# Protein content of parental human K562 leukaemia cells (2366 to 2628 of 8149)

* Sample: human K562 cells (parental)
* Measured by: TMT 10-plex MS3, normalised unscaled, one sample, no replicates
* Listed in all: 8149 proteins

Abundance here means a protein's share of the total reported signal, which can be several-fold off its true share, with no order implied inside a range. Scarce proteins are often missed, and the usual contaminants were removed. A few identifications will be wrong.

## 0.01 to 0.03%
* AAAS (Aladin)
* AATF (Protein AATF)
* AC007192.1
* ADAM10 (Disintegrin and metalloproteinase domain-containing protein 10)
* ADD3 (Gamma-adducin)
* AKT2 (RAC-beta serine/threonine-protein kinase)
* AL139011.2
* ANAPC5 (Anaphase-promoting complex subunit 5)
* ANKLE2 (Ankyrin repeat and LEM domain-containing protein 2)
* ANKS1A (Ankyrin repeat and SAM domain-containing protein 1A)
* APOBR (Apolipoprotein B receptor)
* APOE (Apolipoprotein E)
* APOO (MICOS complex subunit MIC26)
* ARHGAP4 (Rho GTPase-activating protein 4)
* ARHGAP6 (Rho GTPase-activating protein 6)
* ARHGEF12 (Rho guanine nucleotide exchange factor 12)
* ARIH2 (E3 ubiquitin-protein ligase ARIH2)
* ARL2 (ADP-ribosylation factor-like protein 2)
* ARMC10 (Armadillo repeat-containing protein 10)
* ASL (Argininosuccinate lyase)
* ATG7 (Ubiquitin-like modifier-activating enzyme ATG7)
* ATP5MF-PTCD1 (ATP5MF-PTCD1 readthrough)
* BAG3 (BAG family molecular chaperone regulator 3)
* BAX (Apoptosis regulator BAX)
* BROX (BRO1 domain-containing protein BROX)
* CA8 (Carbonic anhydrase-related protein)
* CAND2 (Cullin-associated NEDD8-dissociated protein 2)
* CCDC9 (Coiled-coil domain-containing protein 9)
* CD3EAP (CD3e molecule associated protein)
* CDCA2 (Cell division cycle-associated protein 2)
* CDCA8 (Borealin)
* CDYL (Chromodomain Y-like protein)
* CHEK2 (Serine/threonine-protein kinase Chk2)
* CHID1 (Chitinase domain-containing protein 1)
* CHML (Rab proteins geranylgeranyltransferase component A 2)
* CHTOP (Chromatin target of PRMT1 protein)
* CLPTM1L (Lipid scramblase CLPTM1L)
* CNPY2 (Protein canopy homolog 2)
* COG5 (Conserved oligomeric Golgi complex subunit 5)
* COMMD3-BMI1 (COMMD3-BMI1 readthrough)
* COPS6 (COP9 signalosome complex subunit 6)
* CSTB (Cystatin-B)
* CSTF1 (Cleavage stimulation factor subunit 1)
* DBI (Acyl-CoA-binding protein)
* DBT (Lipoamide acyltransferase component of branched-chain alpha-keto acid dehydrogenase complex, mitochondrial)
* DDX31 (ATP-dependent DNA helicase DDX31)
* DDX51 (ATP-dependent RNA helicase DDX51)
* DHCR7 (7-dehydrocholesterol reductase)
* DHPS (Deoxyhypusine synthase)
* DHX57 (Putative ATP-dependent RNA helicase DHX57)
* DIEXF (digestive organ expansion factor homolog (zebrafish))
* DMXL1 (DmX-like protein 1)
* DNAJC1 (DnaJ homolog subfamily C member 1)
* DNAJC19 (Mitochondrial import inner membrane translocase subunit TIM14)
* DYRK1A (Dual specificity tyrosine-phosphorylation-regulated kinase 1A)
* EIF1 (Eukaryotic translation initiation factor 1)
* EIF2B2 (Translation initiation factor eIF2B subunit beta)
* ELMO1 (Engulfment and cell motility protein 1)
* EML3 (Echinoderm microtubule-associated protein-like 3)
* ERAL1 (GTPase Era, mitochondrial)
* ERLIN1 (Erlin-1)
* EXOSC8 (Exosome complex component RRP43)
* FAM136A (Protein FAM136A)
* FASTKD5 (FAST kinase domain-containing protein 5, mitochondrial)
* GABPA (GA-binding protein alpha chain)
* GAR1 (H/ACA ribonucleoprotein complex subunit 1)
* GGA1 (ADP-ribosylation factor-binding protein GGA1)
* GNE (Bifunctional UDP-N-acetylglucosamine 2-epimerase/N-acetylmannosamine kinase)
* GRAP2 (GRB2-related adapter protein 2)
* HAUS6 (HAUS augmin-like complex subunit 6)
* HDHD5 (Haloacid dehalogenase-like hydrolase domain-containing 5)
* HELLS (Lymphoid-specific helicase)
* HIBADH (3-hydroxyisobutyrate dehydrogenase, mitochondrial)
* HINT1 (Adenosine 5'-monophosphoramidase HINT1)
* HIST1H1D (histone cluster 1 H1 family member d)
* HMGA1 (High mobility group protein HMG-I/HMG-Y)
* HPF1 (Histone PARylation factor 1)
* HSD17B12 (Very-long-chain 3-oxoacyl-CoA reductase)
* HSDL1 (Inactive hydroxysteroid dehydrogenase-like protein 1)
* HYPK (Huntingtin-interacting protein K)
* ILK (Scaffold protein ILK)
* ISCU (Iron-sulfur cluster assembly enzyme ISCU)
* ISOC1 (Isochorismatase domain-containing protein 1)
* ITPA (Inosine triphosphate pyrophosphatase)
* JUP (Junction plakoglobin)
* KIF20B (Kinesin-like protein KIF20B)
* KIN (DNA/RNA-binding protein KIN17)
* KSR1 (Kinase suppressor of Ras 1)
* LEMD3 (Inner nuclear membrane protein Man1)
* LIMS1 (LIM and senescent cell antigen-like-containing domain protein 1)
* LSM14B (Protein LSM14 homolog B)
* MAD2L1 (Mitotic spindle assembly checkpoint protein MAD2A)
* MANF (Mesencephalic astrocyte-derived neurotrophic factor)
* MAP3K7 (Mitogen-activated protein kinase kinase kinase 7)
* MBOAT7 (Membrane-bound acylglycerophosphatidylinositol O-acyltransferase MBOAT7)
* MED24 (Mediator of RNA polymerase II transcription subunit 24)
* MESD (LRP chaperone MESD)
* METTL13 (eEF1A lysine and N-terminal methyltransferase)
* MICALL2 (MICAL-like protein 2)
* MKLN1 (Muskelin)
* MKRN2 (E3 ubiquitin-protein ligase makorin-2)
* MPST (3-mercaptopyruvate sulfurtransferase)
* MRI1 (Methylthioribose-1-phosphate isomerase)
* MRPL15 (Large ribosomal subunit protein uL15m)
* MRPL47 (Large ribosomal subunit protein uL29m)
* MRPS7 (Small ribosomal subunit protein uS7m)
* MSH3 (DNA mismatch repair protein Msh3)
* MTO1 (5-taurinomethyluridine-[tRNA] synthase subunit MTO1, mitochondrial)
* MTPAP (Poly(A) RNA polymerase, mitochondrial)
* NADK2 (NAD kinase 2, mitochondrial)
* NAXE (NAD(P)H-hydrate epimerase)
* NBEAL2 (Neurobeachin-like protein 2)
* NCDN (Neurochondrin)
* NCK1 (SH2/SH3 adapter protein NCK1)
* NCOR1 (Nuclear receptor corepressor 1)
* NDUFA5 (NADH dehydrogenase [ubiquinone] 1 alpha subcomplex subunit 5)
* NDUFS4 (NADH dehydrogenase [ubiquinone] iron-sulfur protein 4, mitochondrial)
* NEDD8-MDP1 (NEDD8-MDP1 readthrough)
* NEK9 (Serine/threonine-protein kinase Nek9)
* NELFCD (Negative elongation factor C/D)
* NENF (Neudesin)
* NFXL1 (NF-X1-type zinc finger protein NFXL1)
* NHLRC2 (NHL repeat-containing protein 2)
* NLE1 (Notchless protein homolog 1)
* NSUN5 (28S rRNA (cytosine-C(5))-methyltransferase)
* NT5DC2 (5'-nucleotidase domain-containing protein 2)
* NUDCD3 (NudC domain-containing protein 3)
* NUDT11 (Diphosphoinositol polyphosphate phosphohydrolase 3-beta)
* OGFOD1 (Prolyl 3-hydroxylase OGFOD1)
* ORC5 (Origin recognition complex subunit 5)
* OSBPL6 (Oxysterol-binding protein-related protein 6)
* OSGEP (tRNA N6-adenosine threonylcarbamoyltransferase)
* OTUD6B (Deubiquitinase OTUD6B)
* PARVB (Beta-parvin)
* PATL1 (Protein PAT1 homolog 1)
* PCYT1A (Choline-phosphate cytidylyltransferase A)
* PDIA5 (Protein disulfide-isomerase A5)
* PDPR (Pyruvate dehydrogenase phosphatase regulatory subunit, mitochondrial)
* PEA15 (Astrocytic phosphoprotein PEA-15)
* PELP1 (Proline-, glutamic acid- and leucine-rich protein 1)
* PFDN1 (Prefoldin subunit 1)
* PGRMC2 (Membrane-associated progesterone receptor component 2)
* PI4K2A (Phosphatidylinositol 4-kinase type 2-alpha)
* PIKFYVE (1-phosphatidylinositol 3-phosphate 5-kinase)
* PIN1 (Peptidyl-prolyl cis-trans isomerase NIMA-interacting 1)
* PIP4K2C (Phosphatidylinositol 5-phosphate 4-kinase type-2 gamma)
* PLBD2 (Putative phospholipase B-like 2)
* PLXNA1 (Plexin-A1)
* POLR2E (DNA-directed RNA polymerases I, II, and III subunit RPABC1)
* POLR2H (DNA-directed RNA polymerases I, II, and III subunit RPABC3)
* PPHLN1 (Periphilin-1)
* PPP1R14A (Protein phosphatase 1 regulatory subunit 14A)
* PPP1R7 (Protein phosphatase 1 regulatory subunit 7)
* PPP1R8 (Nuclear inhibitor of protein phosphatase 1)
* PRIM2 (DNA primase large subunit)
* PRKCI (Protein kinase C iota type)
* PRPS2 (Ribose-phosphate pyrophosphokinase 2)
* PSMD10 (26S proteasome non-ATPase regulatory subunit 10)
* PTPN12 (Tyrosine-protein phosphatase non-receptor type 12)
* RAB31 (Ras-related protein Rab-31)
* RANBP9 (Ran-binding protein 9)
* RDH11 (Retinol dehydrogenase 11)
* RGS10 (Regulator of G-protein signaling 10)
* RIC8A (Chaperone Ric-8A)
* RICTOR (Rapamycin-insensitive companion of mTOR)
* RMC1 (Regulator of MON1-CCZ1 complex)
* RPAP1 (RNA polymerase II-associated protein 1)
* RPL27A (Large ribosomal subunit protein uL15)
* RRP9 (U3 small nucleolar RNA-interacting protein 2)
* RSBN1L (Lysine-specific demethylase RSBN1L)
* SARS2 (Serine--tRNA ligase, mitochondrial)
* SCCPDH (Saccharopine dehydrogenase-like oxidoreductase)
* SDCBP (Syntenin-1)
* SEC23A (Protein transport protein Sec23A)
* SEL1L (Protein sel-1 homolog 1)
* SF3B6 (Splicing factor 3B subunit 6)
* SH3BP1 (SH3 domain-binding protein 1)
* SIPA1 (Signal-induced proliferation-associated protein 1)
* SLC25A11 (Mitochondrial 2-oxoglutarate/malate carrier protein)
* SMG8 (Nonsense-mediated mRNA decay factor SMG8)
* SNRPG (Small nuclear ribonucleoprotein G)
* SPART (Spartin)
* SPTLC2 (Serine palmitoyltransferase 2)
* SQLE (Squalene monooxygenase)
* SRBD1 (S1 RNA-binding domain-containing protein 1)
* SRSF7 (Serine/arginine-rich splicing factor 7)
* SSR1 (Translocon-associated protein subunit alpha)
* STAG1 (Cohesin subunit SA-1)
* STX12 (Syntaxin-12)
* STX18 (Syntaxin-18)
* SUGP1 (SURP and G-patch domain-containing protein 1)
* SUN2 (SUN domain-containing protein 2)
* SWAP70 (Switch-associated protein 70)
* SYNRG (Synergin gamma)
* TAF15 (TATA-binding protein-associated factor 2N)
* TBC1D4 (TBC1 domain family member 4)
* TCAF1 (TRPM8 channel-associated factor 1)
* TERF2 (Telomeric repeat-binding factor 2)
* TERF2IP (Telomeric repeat-binding factor 2-interacting protein 1)
* TGS1 (Trimethylguanosine synthase)
* TM9SF2 (Transmembrane 9 superfamily member 2)
* TMED9 (Transmembrane emp24 domain-containing protein 9)
* TMEM209 (Transmembrane protein 209)
* TMX1 (Thioredoxin-related transmembrane protein 1)
* TRAFD1 (TRAF-type zinc finger domain-containing protein 1)
* TSC22D4 (TSC22 domain family protein 4)
* TXN2 (Thioredoxin, mitochondrial)
* TXNDC12 (Thioredoxin domain-containing protein 12)
* UBR1 (E3 ubiquitin-protein ligase UBR1)
* UBR7 (Putative E3 ubiquitin-protein ligase UBR7)
* UHRF1BP1 (UHRF1 binding protein 1)
* UPF3B (Regulator of nonsense transcripts 3B)
* USP19 (Ubiquitin carboxyl-terminal hydrolase 19)
* UTP11 (Probable U3 small nucleolar RNA-associated protein 11)
* VPS16 (Vacuolar protein sorting-associated protein 16 homolog)
* VPS33A (Vacuolar protein sorting-associated protein 33A)
* VPS53 (Vacuolar protein sorting-associated protein 53 homolog)
* WDR11 (WD repeat-containing protein 11)
* WDR18 (WD repeat-containing protein 18)
* WDR62 (WD repeat-containing protein 62)
* WDR82 (WD repeat-containing protein 82)
* XPO6 (Exportin-6)
* XPR1 (Solute carrier family 53 member 1)
* YARS2 (Tyrosine--tRNA ligase, mitochondrial)
* YTHDC1 (YTH domain-containing protein 1)
* ZNF512 (Zinc finger protein 512)

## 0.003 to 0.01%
* AARSD1 (Alanyl-tRNA editing protein Aarsd1)
* AKAP12 (A-kinase anchor protein 12)
* ARF4 (ADP-ribosylation factor 4)
* ARFGEF2 (Brefeldin A-inhibited guanine nucleotide-exchange protein 2)
* CEP290 (Centrosomal protein of 290 kDa)
* DCXR (L-xylulose reductase)
* DICER1 (Endoribonuclease Dicer)
* GNB2 (Guanine nucleotide-binding protein G(I)/G(S)/G(T) subunit beta-2)
* GNS (N-acetylglucosamine-6-sulfatase)
* GTF2H1 (General transcription factor IIH subunit 1)
* HS2ST1 (Heparan sulfate 2-O-sulfotransferase 1)
* IMPDH1 (Inosine-5'-monophosphate dehydrogenase 1)
* IQGAP3 (Ras GTPase-activating-like protein IQGAP3)
* KAT8 (Histone acetyltransferase KAT8)
* LRRC8D (Volume-regulated anion channel subunit LRRC8D)
* NCSTN (Nicastrin)
* NFKB1 (Nuclear factor NF-kappa-B p105 subunit)
* NR3C1 (Glucocorticoid receptor)
* ODR4 (Protein odr-4 homolog)
* PAIP1 (Polyadenylate-binding protein-interacting protein 1)
* PKN2 (Serine/threonine-protein kinase N2)
* PPP3CA (Protein phosphatase 3 catalytic subunit alpha)
* SETDB1 (Histone-lysine N-methyltransferase SETDB1)
* SLC25A22 (Mitochondrial glutamate carrier 1)
* SMG7 (Nonsense-mediated mRNA decay factor SMG7)
* SNRPD1 (Small nuclear ribonucleoprotein Sm D1)
* SRSF2 (Serine/arginine-rich splicing factor 2)
* STAMBP (STAM-binding protein)
* STAT6 (Signal transducer and activator of transcription 6)
* SUMO3 (Small ubiquitin-related modifier 3)
* SYK (Tyrosine-protein kinase SYK)
* TTI2 (TELO2-interacting protein 2)
* UBN2 (Ubinuclein-2)
* VPS51 (Vacuolar protein sorting-associated protein 51 homolog)
* WASF2 (Actin-binding protein WASF2)
* YY1 (Transcriptional repressor protein YY1)
* ZNF800 (Zinc finger protein 800)